## GLYMA_10G019600, Heat shock factor binding protein, Glycine max

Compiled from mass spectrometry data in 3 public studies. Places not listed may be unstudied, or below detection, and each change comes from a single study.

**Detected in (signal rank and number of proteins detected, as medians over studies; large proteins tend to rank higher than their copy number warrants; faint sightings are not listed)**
  seed; no. 970 of 3500 (1 study)
  leaf; no. 780 of 1900 (1 study)
  root; no. 2000 of 5500 (1 study)

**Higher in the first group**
  roots including hypocotyl of 4-day-old soybean seedlings, cultivar Enrei | flooding (2 days) vs non-flooded, in wild type | 1.9× (n=3)